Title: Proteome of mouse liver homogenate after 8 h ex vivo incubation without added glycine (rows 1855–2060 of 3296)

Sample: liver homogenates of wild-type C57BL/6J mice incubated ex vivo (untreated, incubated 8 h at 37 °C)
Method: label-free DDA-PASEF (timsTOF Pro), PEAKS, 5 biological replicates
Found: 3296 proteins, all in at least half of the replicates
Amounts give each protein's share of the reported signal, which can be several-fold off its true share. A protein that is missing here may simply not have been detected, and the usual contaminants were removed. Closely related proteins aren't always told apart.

{"gene": "Scd1", "protein name": "Acyl-CoA desaturase 1", "amount (ppm)": 36}
{"gene": "Nif3l1", "protein name": "NIF3-like protein 1", "amount (ppm)": 36}
{"gene": "Gpd1l", "protein name": "Glycerol-3-phosphate dehydrogenase 1-like protein", "amount (ppm)": 36}
{"gene": "Eml2", "protein name": "Echinoderm microtubule-associated protein-like 2", "amount (ppm)": 36}
{"gene": "Timm17b", "protein name": "Mitochondrial import inner membrane translocase subunit Tim17-B", "amount (ppm)": 36}
{"gene": "Luc7l2", "protein name": "Putative RNA-binding protein Luc7-like 2", "amount (ppm)": 36}
{"gene": "Rad23a", "protein name": "UV excision repair protein RAD23 homolog A", "amount (ppm)": 36}
{"gene": "Gnai3", "protein name": "Guanine nucleotide-binding protein G(i) subunit alpha-3", "amount (ppm)": 36}
{"gene": "Dync1li1", "protein name": "Cytoplasmic dynein 1 light intermediate chain 1", "amount (ppm)": 36}
{"gene": "C8g", "protein name": "Complement component C8 gamma chain", "amount (ppm)": 36}
{"gene": "Snrpg", "protein name": "Small nuclear ribonucleoprotein G", "amount (ppm)": 36}
{"gene": "Ecsit", "protein name": "Evolutionarily conserved signaling intermediate in Toll pathway, mitochondrial", "amount (ppm)": 36}
{"gene": "Arap1", "protein name": "Arf-GAP with Rho-GAP domain, ANK repeat and PH domain-containing protein 1", "amount (ppm)": 36}
{"gene": "Sirt2", "protein name": "NAD-dependent protein deacetylase sirtuin-2", "amount (ppm)": 36}
{"gene": "Oasl1", "protein name": "2'-5'-oligoadenylate synthase-like protein 1", "amount (ppm)": 36}
{"gene": "Rnps1", "protein name": "RNA-binding protein with serine-rich domain 1", "amount (ppm)": 35}
{"gene": "Gba1", "protein name": "Lysosomal acid glucosylceramidase", "amount (ppm)": 35}
{"gene": "Tmed5", "protein name": "Transmembrane emp24 domain-containing protein 5", "amount (ppm)": 35}
{"gene": "Diablo", "protein name": "Diablo IAP-binding mitochondrial protein", "amount (ppm)": 35}
{"gene": "Mrpl40", "protein name": "Large ribosomal subunit protein mL40", "amount (ppm)": 35}
{"gene": "Pgm2", "protein name": "Phosphopentomutase", "amount (ppm)": 35}
{"gene": "M6pr", "protein name": "Cation-dependent mannose-6-phosphate receptor", "amount (ppm)": 35}
{"gene": "Arrb1", "protein name": "Beta-arrestin-1", "amount (ppm)": 35}
{"gene": "Fis1", "protein name": "Mitochondrial fission 1 protein", "amount (ppm)": 35}
{"gene": "Ppp2r5a", "protein name": "Serine/threonine-protein phosphatase 2A 56 kDa regulatory subunit alpha isoform", "amount (ppm)": 35}
{"gene": "Scpep1", "protein name": "Retinoid-inducible serine carboxypeptidase", "amount (ppm)": 35}
{"gene": "Golph3", "protein name": "Golgi phosphoprotein 3", "amount (ppm)": 35}
{"gene": "Clpb", "protein name": "Mitochondrial disaggregase", "amount (ppm)": 35}
{"gene": "Ppp2ca", "protein name": "Serine/threonine-protein phosphatase 2A catalytic subunit alpha isoform", "amount (ppm)": 35}
{"gene": "Xirp2", "protein name": "Xin actin-binding repeat-containing protein 2", "amount (ppm)": 35}
{"gene": "Psmb7", "protein name": "Proteasome subunit beta type-7", "amount (ppm)": 35}
{"gene": "Fdxr", "protein name": "NADPH:adrenodoxin oxidoreductase, mitochondrial", "amount (ppm)": 35}
{"gene": "Mrps9", "protein name": "Small ribosomal subunit protein uS9m", "amount (ppm)": 35}
{"gene": "Snrpe", "protein name": "Small nuclear ribonucleoprotein E", "amount (ppm)": 34}
{"gene": "Cast", "protein name": "Calpastatin", "amount (ppm)": 34}
{"gene": "Pgghg", "protein name": "Protein-glucosylgalactosylhydroxylysine glucosidase", "amount (ppm)": 34}
{"gene": "Sun2", "protein name": "SUN domain-containing protein 2", "amount (ppm)": 34}
{"gene": "Enpp1", "protein name": "Ectonucleotide pyrophosphatase/phosphodiesterase family member 1", "amount (ppm)": 34}
{"gene": "Cdk5rap3", "protein name": "CDK5 regulatory subunit-associated protein 3", "amount (ppm)": 34}
{"gene": "Ewsr1", "protein name": "RNA-binding protein EWS", "amount (ppm)": 34}
{"gene": "Bin1", "protein name": "Myc box-dependent-interacting protein 1", "amount (ppm)": 34}
{"gene": "Ipo9", "protein name": "Importin-9", "amount (ppm)": 34}
{"gene": "Trmt112", "protein name": "Multifunctional methyltransferase subunit TRM112-like protein", "amount (ppm)": 34}
{"gene": "Hk3", "protein name": "Hexokinase-3", "amount (ppm)": 34}
{"gene": "Erh", "protein name": "Enhancer of rudimentary homolog", "amount (ppm)": 34}
{"gene": "Afg3l2", "protein name": "Mitochondrial inner membrane m-AAA protease component AFG3L2", "amount (ppm)": 34}
{"gene": "Abracl", "protein name": "Costars family protein ABRACL", "amount (ppm)": 34}
{"gene": "Elac2", "protein name": "Zinc phosphodiesterase ELAC protein 2", "amount (ppm)": 34}
{"gene": "Ruvbl2", "protein name": "RuvB-like 2", "amount (ppm)": 34}
{"gene": "Pgk2", "protein name": "Phosphoglycerate kinase 2", "amount (ppm)": 34}
{"gene": "Sec16a", "protein name": "Protein transport protein Sec16A", "amount (ppm)": 34}
{"gene": "Vps29", "protein name": "Vacuolar protein sorting-associated protein 29", "amount (ppm)": 34}
{"gene": "Golim4", "protein name": "Golgi integral membrane protein 4", "amount (ppm)": 34}
{"gene": "Fer1l5", "protein name": "Fer-1-like protein 5", "amount (ppm)": 33}
{"gene": "Polr2b", "protein name": "DNA-directed RNA polymerase II subunit RPB2", "amount (ppm)": 33}
{"gene": "Mrpl49", "protein name": "Large ribosomal subunit protein mL49", "amount (ppm)": 33}
{"gene": "Dennd4c", "protein name": "DENN domain-containing protein 4C", "amount (ppm)": 33}
{"gene": "Itih4", "protein name": "Inter alpha-trypsin inhibitor, heavy chain 4", "amount (ppm)": 33}
{"gene": "Ugt1a6", "protein name": "UDP-glucuronosyltransferase 1A6", "amount (ppm)": 33}
{"gene": "Stbd1", "protein name": "Starch-binding domain-containing protein 1", "amount (ppm)": 33}
{"gene": "Mrpl23", "protein name": "Large ribosomal subunit protein uL23m", "amount (ppm)": 33}
{"gene": "Top2b", "protein name": "DNA topoisomerase 2-beta", "amount (ppm)": 33}
{"gene": "Apoa4", "protein name": "Apolipoprotein A-IV", "amount (ppm)": 33}
{"gene": "Cdkn2aip", "protein name": "CDKN2A-interacting protein", "amount (ppm)": 33}
{"gene": "Pip4k2c", "protein name": "Phosphatidylinositol 5-phosphate 4-kinase type-2 gamma", "amount (ppm)": 33}
{"gene": "Cuta", "protein name": "Protein CutA", "amount (ppm)": 33}
{"gene": "Igkc", "protein name": "Immunoglobulin kappa constant", "amount (ppm)": 33}
{"gene": "Eif2b2", "protein name": "Translation initiation factor eIF2B subunit beta", "amount (ppm)": 33}
{"gene": "Tmem135", "protein name": "Transmembrane protein 135", "amount (ppm)": 33}
{"gene": "Rcc1", "protein name": "Regulator of chromosome condensation", "amount (ppm)": 33}
{"gene": "Tomm70", "protein name": "Mitochondrial import receptor subunit TOM70", "amount (ppm)": 33}
{"gene": "Gak", "protein name": "Cyclin-G-associated kinase", "amount (ppm)": 33}
{"gene": "Akap1", "protein name": "A-kinase anchor protein 1, mitochondrial", "amount (ppm)": 33}
{"gene": "Hectd3", "protein name": "E3 ubiquitin-protein ligase HECTD3", "amount (ppm)": 33}
{"gene": "Sh3bgrl2", "protein name": "SH3 domain-binding glutamic acid-rich-like protein 2", "amount (ppm)": 33}
{"gene": "Serpinh1", "protein name": "Serpin H1", "amount (ppm)": 33}
{"gene": "Pds5b", "protein name": "Sister chromatid cohesion protein PDS5 homolog B", "amount (ppm)": 33}
{"gene": "Psmf1", "protein name": "Proteasome inhibitor PI31 subunit", "amount (ppm)": 33}
{"gene": "Cryzl2", "protein name": "Quinone oxidoreductase-like protein 2", "amount (ppm)": 33}
{"gene": "Stab2", "protein name": "Stabilin-2", "amount (ppm)": 33}
{"gene": "Ppp6c", "protein name": "Serine/threonine-protein phosphatase 6 catalytic subunit", "amount (ppm)": 33}
{"gene": "Cers2", "protein name": "Ceramide synthase 2", "amount (ppm)": 32}
{"gene": "Spryd4", "protein name": "SPRY domain-containing protein 4", "amount (ppm)": 32}
{"gene": "Emilin1", "protein name": "EMILIN-1", "amount (ppm)": 32}
{"gene": "Mecp2", "protein name": "Methyl-CpG-binding protein 2", "amount (ppm)": 32}
{"gene": "Tfam", "protein name": "Transcription factor A, mitochondrial", "amount (ppm)": 32}
{"gene": "Srpra", "protein name": "Signal recognition particle receptor subunit alpha", "amount (ppm)": 32}
{"gene": "Afg3l1", "protein name": "Mitochondrial inner membrane m-AAA protease component AFG3L1", "amount (ppm)": 32}
{"gene": "Spag9", "protein name": "C-Jun-amino-terminal kinase-interacting protein 4", "amount (ppm)": 32}
{"gene": "Srp19", "protein name": "Signal recognition particle 19 kDa protein", "amount (ppm)": 32}
{"gene": "Ugt1a9", "protein name": "UDP-glucuronosyltransferase 1A9", "amount (ppm)": 32}
{"gene": "Dnajb4", "protein name": "DnaJ homolog subfamily B member 4", "amount (ppm)": 32}
{"gene": "Prkaa2", "protein name": "5'-AMP-activated protein kinase catalytic subunit alpha-2", "amount (ppm)": 32}
{"gene": "Rbp4", "protein name": "Retinol-binding protein 4", "amount (ppm)": 32}
{"gene": "Fam162a", "protein name": "Protein FAM162A", "amount (ppm)": 32}
{"gene": "Lpp", "protein name": "Lipoma-preferred partner homolog", "amount (ppm)": 32}
{"gene": "Abcb7", "protein name": "Iron-sulfur clusters transporter ABCB7, mitochondrial", "amount (ppm)": 32}
{"gene": "Mrpl28", "protein name": "Large ribosomal subunit protein bL28m", "amount (ppm)": 32}
{"gene": "Gna13", "protein name": "Guanine nucleotide-binding protein subunit alpha-13", "amount (ppm)": 32}
{"gene": "Lrrfip1", "protein name": "Leucine-rich repeat flightless-interacting protein 1", "amount (ppm)": 32}
{"gene": "Thrap3", "protein name": "Thyroid hormone receptor-associated protein 3", "amount (ppm)": 32}
{"gene": "Ybx3", "protein name": "Y-box-binding protein 3", "amount (ppm)": 32}
{"gene": "Atp6v1c1", "protein name": "V-type proton ATPase subunit C 1", "amount (ppm)": 32}
{"gene": "Cttn", "protein name": "Src substrate cortactin", "amount (ppm)": 32}
{"gene": "Amfr", "protein name": "E3 ubiquitin-protein ligase AMFR", "amount (ppm)": 32}
{"gene": "Gar1", "protein name": "H/ACA ribonucleoprotein complex subunit 1", "amount (ppm)": 32}
{"gene": "Actl6a", "protein name": "Actin-like protein 6A", "amount (ppm)": 32}
{"gene": "Adprs", "protein name": "ADP-ribosylhydrolase ARH3", "amount (ppm)": 32}
{"gene": "Fkbp5", "protein name": "Peptidyl-prolyl cis-trans isomerase FKBP5", "amount (ppm)": 31}
{"gene": "Casp7", "protein name": "Caspase-7", "amount (ppm)": 31}
{"gene": "Kng1", "protein name": "Kininogen-1", "amount (ppm)": 31}
{"gene": "Pygb", "protein name": "Glycogen phosphorylase, brain form", "amount (ppm)": 31}
{"gene": "Ighg1", "protein name": "Ig gamma-1 chain C region secreted form", "amount (ppm)": 31}
{"gene": "Chd4", "protein name": "Chromodomain-helicase-DNA-binding protein 4", "amount (ppm)": 31}
{"gene": "Mthfs", "protein name": "5-formyltetrahydrofolate cyclo-ligase", "amount (ppm)": 31}
{"gene": "Camk2d", "protein name": "Calcium/calmodulin-dependent protein kinase type II subunit delta", "amount (ppm)": 31}
{"gene": "Q8VE95", "protein name": "UPF0598 protein C8orf82 homolog", "amount (ppm)": 31}
{"gene": "Steap3", "protein name": "Metalloreductase STEAP3", "amount (ppm)": 31}
{"gene": "Fabp7", "protein name": "Fatty acid-binding protein, brain", "amount (ppm)": 31}
{"gene": "Fkbp15", "protein name": "FK506-binding protein 15", "amount (ppm)": 31}
{"gene": "Gfpt1", "protein name": "Glutamine--fructose-6-phosphate aminotransferase [isomerizing] 1", "amount (ppm)": 31}
{"gene": "Golga5", "protein name": "Golgin subfamily A member 5", "amount (ppm)": 31}
{"gene": "Ndufaf1", "protein name": "Complex I intermediate-associated protein 30, mitochondrial", "amount (ppm)": 31}
{"gene": "Gnpda1", "protein name": "Glucosamine-6-phosphate deaminase 1", "amount (ppm)": 31}
{"gene": "Tial1", "protein name": "Nucleolysin TIAR", "amount (ppm)": 31}
{"gene": "Nckap1", "protein name": "Nck-associated protein 1", "amount (ppm)": 31}
{"gene": "Snx9", "protein name": "Sorting nexin-9", "amount (ppm)": 31}
{"gene": "Mfn2", "protein name": "Mitofusin-2", "amount (ppm)": 31}
{"gene": "Nutf2", "protein name": "Nuclear transport factor 2", "amount (ppm)": 31}
{"gene": "Epb41l2", "protein name": "Band 4.1-like protein 2", "amount (ppm)": 31}
{"gene": "Rbm25", "protein name": "RNA-binding protein 25", "amount (ppm)": 31}
{"gene": "Htatip2", "protein name": "Protein HTATIP2", "amount (ppm)": 30}
{"gene": "Ptprd", "protein name": "Receptor-type tyrosine-protein phosphatase delta", "amount (ppm)": 30}
{"gene": "Krt19", "protein name": "Keratin, type I cytoskeletal 19", "amount (ppm)": 30}
{"gene": "Slc22a27", "protein name": "Solute carrier family 22 member 27", "amount (ppm)": 30}
{"gene": "Vac14", "protein name": "Protein VAC14 homolog", "amount (ppm)": 30}
{"gene": "Fam114a2", "protein name": "Protein FAM114A2", "amount (ppm)": 30}
{"gene": "Ak4", "protein name": "Adenylate kinase 4, mitochondrial", "amount (ppm)": 30}
{"gene": "Ap3m1", "protein name": "AP-3 complex subunit mu-1", "amount (ppm)": 30}
{"gene": "Serpind1", "protein name": "Heparin cofactor 2", "amount (ppm)": 30}
{"gene": "Surf4", "protein name": "Surfeit locus protein 4", "amount (ppm)": 30}
{"gene": "Mup20", "protein name": "Major urinary protein 20", "amount (ppm)": 30}
{"gene": "Smc1a", "protein name": "Structural maintenance of chromosomes protein 1A", "amount (ppm)": 30}
{"gene": "C2cd2", "protein name": "C2 domain-containing protein 2", "amount (ppm)": 30}
{"gene": "Tpm4", "protein name": "Tropomyosin alpha-4 chain", "amount (ppm)": 30}
{"gene": "Impa1", "protein name": "Inositol monophosphatase 1", "amount (ppm)": 30}
{"gene": "Ppme1", "protein name": "Protein phosphatase methylesterase 1", "amount (ppm)": 30}
{"gene": "Arsb", "protein name": "Arylsulfatase B", "amount (ppm)": 30}
{"gene": "Mylk", "protein name": "Myosin light chain kinase, smooth muscle", "amount (ppm)": 30}
{"gene": "Syap1", "protein name": "Synapse-associated protein 1", "amount (ppm)": 30}
{"gene": "Nid2", "protein name": "Nidogen-2", "amount (ppm)": 30}
{"gene": "Abcc6", "protein name": "ATP-binding cassette sub-family C member 6", "amount (ppm)": 30}
{"gene": "Chmp2a", "protein name": "Charged multivesicular body protein 2a", "amount (ppm)": 30}
{"gene": "Mospd2", "protein name": "Motile sperm domain-containing protein 2", "amount (ppm)": 30}
{"gene": "Ilvbl", "protein name": "2-hydroxyacyl-CoA lyase 2", "amount (ppm)": 30}
{"gene": "Ccar2", "protein name": "Cell cycle and apoptosis regulator protein 2", "amount (ppm)": 30}
{"gene": "Ada", "protein name": "Adenosine deaminase", "amount (ppm)": 30}
{"gene": "Crat", "protein name": "Carnitine O-acetyltransferase", "amount (ppm)": 30}
{"gene": "Mtx1", "protein name": "Metaxin-1", "amount (ppm)": 30}
{"gene": "Bzw1", "protein name": "eIF5-mimic protein 2", "amount (ppm)": 30}
{"gene": "Chil3", "protein name": "Chitinase-like protein 3", "amount (ppm)": 30}
{"gene": "Dap3", "protein name": "Small ribosomal subunit protein mS29", "amount (ppm)": 30}
{"gene": "Btd", "protein name": "Biotinidase", "amount (ppm)": 30}
{"gene": "Macrod1", "protein name": "ADP-ribose glycohydrolase MACROD1", "amount (ppm)": 30}
{"gene": "Fubp1", "protein name": "Far upstream element-binding protein 1", "amount (ppm)": 30}
{"gene": "Hs1bp3", "protein name": "HCLS1-binding protein 3", "amount (ppm)": 30}
{"gene": "Pml", "protein name": "Protein PML", "amount (ppm)": 29}
{"gene": "Dek", "protein name": "Protein DEK", "amount (ppm)": 29}
{"gene": "Sae1", "protein name": "SUMO-activating enzyme subunit 1", "amount (ppm)": 29}
{"gene": "Add3", "protein name": "Gamma-adducin", "amount (ppm)": 29}
{"gene": "Tns2", "protein name": "Tensin-2", "amount (ppm)": 29}
{"gene": "Srp9", "protein name": "Signal recognition particle 9 kDa protein", "amount (ppm)": 29}
{"gene": "Cyp2b9", "protein name": "Cytochrome P450 2B9", "amount (ppm)": 29}
{"gene": "Lss", "protein name": "Lanosterol synthase", "amount (ppm)": 29}
{"gene": "H2-D1", "protein name": "H-2 class I histocompatibility antigen, D-B alpha chain", "amount (ppm)": 29}
{"gene": "Arhgef12", "protein name": "Rho guanine nucleotide exchange factor 12", "amount (ppm)": 29}
{"gene": "Emc2", "protein name": "ER membrane protein complex subunit 2", "amount (ppm)": 29}
{"gene": "Gch1", "protein name": "GTP cyclohydrolase 1", "amount (ppm)": 29}
{"gene": "Ipo5", "protein name": "Importin-5", "amount (ppm)": 29}
{"gene": "Lamtor3", "protein name": "Ragulator complex protein LAMTOR3", "amount (ppm)": 29}
{"gene": "Rabep1", "protein name": "Rab GTPase-binding effector protein 1", "amount (ppm)": 29}
{"gene": "Ilf3", "protein name": "Interleukin enhancer-binding factor 3", "amount (ppm)": 29}
{"gene": "Tubb3", "protein name": "Tubulin beta-3 chain", "amount (ppm)": 29}
{"gene": "Parp4", "protein name": "Protein mono-ADP-ribosyltransferase PARP4", "amount (ppm)": 29}
{"gene": "Atp4a", "protein name": "Potassium-transporting ATPase alpha chain 1", "amount (ppm)": 29}
{"gene": "Sf1", "protein name": "Splicing factor 1", "amount (ppm)": 29}
{"gene": "Oxr1", "protein name": "Oxidation resistance protein 1", "amount (ppm)": 29}
{"gene": "Sipa1l1", "protein name": "Signal-induced proliferation-associated 1-like protein 1", "amount (ppm)": 29}
{"gene": "Nags", "protein name": "N-acetylglutamate synthase, mitochondrial", "amount (ppm)": 29}
{"gene": "Urad", "protein name": "2-oxo-4-hydroxy-4-carboxy-5-ureidoimidazoline decarboxylase", "amount (ppm)": 29}
{"gene": "Gsdmd", "protein name": "Gasdermin-D", "amount (ppm)": 29}
{"gene": "Gvin1", "protein name": "Interferon-induced very large GTPase 1", "amount (ppm)": 29}
{"gene": "Tax1bp3", "protein name": "Tax1-binding protein 3", "amount (ppm)": 29}
{"gene": "Sts", "protein name": "Steryl-sulfatase", "amount (ppm)": 29}
{"gene": "Dcaf8", "protein name": "DDB1- and CUL4-associated factor 8", "amount (ppm)": 29}
{"gene": "Plpp3", "protein name": "Phospholipid phosphatase 3", "amount (ppm)": 29}
{"gene": "Trmt1", "protein name": "tRNA (guanine(26)-N(2))-dimethyltransferase", "amount (ppm)": 29}
{"gene": "Myh14", "protein name": "Myosin-14", "amount (ppm)": 29}
{"gene": "Lin7c", "protein name": "Protein lin-7 homolog C", "amount (ppm)": 29}
{"gene": "Mob4", "protein name": "MOB-like protein phocein", "amount (ppm)": 29}
{"gene": "Nme3", "protein name": "Nucleoside diphosphate kinase 3", "amount (ppm)": 29}
{"gene": "Snrpa", "protein name": "U1 small nuclear ribonucleoprotein A", "amount (ppm)": 29}
{"gene": "Dmd", "protein name": "Dystrophin", "amount (ppm)": 28}
{"gene": "Agfg1", "protein name": "Arf-GAP domain and FG repeat-containing protein 1", "amount (ppm)": 28}
{"gene": "Snapin", "protein name": "SNARE-associated protein Snapin", "amount (ppm)": 28}
{"gene": "Smarca5", "protein name": "SWI/SNF-related matrix-associated actin-dependent regulator of chromatin subfamily A member 5", "amount (ppm)": 28}